**RPN1B 26S proteasome non-ATPase regulatory subunit 2 homolog B, Arabidopsis thaliana**

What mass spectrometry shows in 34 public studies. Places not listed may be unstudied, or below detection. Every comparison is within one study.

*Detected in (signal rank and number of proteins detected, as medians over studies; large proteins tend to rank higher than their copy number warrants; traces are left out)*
• mature pollen | #240 of 3700 (1 study)
• embryo | #480 of 1900 (1 study)
• cultured cells | #1500 of 5100 (2 studies, 1200 to 1700)
• seedling (Arabidopsis thaliana with Actinacidiphila cocklensis) | #1000 of 2400 (1 study)
• seedling (Arabidopsis thaliana with Actinacidiphila bryophytorum) | #1100 of 2400 (1 study)
• root | #1900 of 6600 (5 studies, 1500 to 3100)
• shoot | #2200 of 5200 (2 studies)
• leaf epidermis | #1900 of 3700 (1 study)
• cell suspension culture | #2300 of 4800 (1 study)
• whole plant | #2400 of 4600 (5 studies, 1600 to 4900)
• leaf epidermis (Arabidopsis thaliana with Fusarium graminearum) | #2200 of 3600 (1 study)
• seedling | #2500 of 4300 (13 studies, middle half 1500 to 2600)
• seed | #3600 of 7800 (1 study)

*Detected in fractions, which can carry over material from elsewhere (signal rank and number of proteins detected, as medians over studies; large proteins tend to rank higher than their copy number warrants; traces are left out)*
• cultured cells, clathrin-coated vesicles | #710 of 3400 (1 study)
• seed, polysomes | #1600 of 6400 (1 study)
• seed, monosomes | #1800 of 6300 (1 study)

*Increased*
• leaves of 28-day-old Arabidopsis thaliana plants | pNHP1 line vs wild type | 2.5× (n=3)
• leaves of 28-day-old Arabidopsis thaliana plants | pNHP2 line vs wild type | 2.4× (n=3)
• seeds of Arabidopsis thaliana accession Col-0 | imbibed (48 h) vs freshly harvested seeds, polysomal fraction | 9.2× (n=3)

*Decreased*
• seeds of Arabidopsis thaliana accession Cvi-0 vs seeds of Arabidopsis thaliana accession Col-0 | Cvi-0 vs Col-0, imbibed seeds, monosomal fraction | 5.3× (n=3)
• seeds of Arabidopsis thaliana accession Cvi-0 vs seeds of Arabidopsis thaliana accession Col-0 | Cvi-0 vs Col-0, imbibed seeds, polysomal fraction | 4.4× (n=3)
• whole seedlings of Arabidopsis thaliana Col-0 grown 3 days in the dark | 72 h white light vs 0 h (etiolated) | 3.3× (n=3)
• Arabidopsis thaliana cell suspension cultures | light-grown vs dark-grown | 1.8× (n=4)

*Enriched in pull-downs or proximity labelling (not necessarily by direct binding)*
• affinity purifications from Arabidopsis thaliana seedlings | PAG1 pull-down vs untagged Col-0 control, both without ATP | 3.6× (n=3)
• affinity purifications from Arabidopsis thaliana seedlings | RPT4a pull-down vs untagged Col-0 control, both without ATP | 20× (n=3)
• affinity purifications from Arabidopsis thaliana seedlings | RPT4b pull-down vs untagged Col-0 control, both without ATP | 10× (n=3)
• affinity purifications from Arabidopsis thaliana seedlings | PAG1 pull-down vs untagged Col-0 control, both with ATP | 5× (n=3)
• affinity purifications from Arabidopsis thaliana seedlings | RPT4a pull-down vs untagged Col-0 control, both with ATP | 12× (n=3)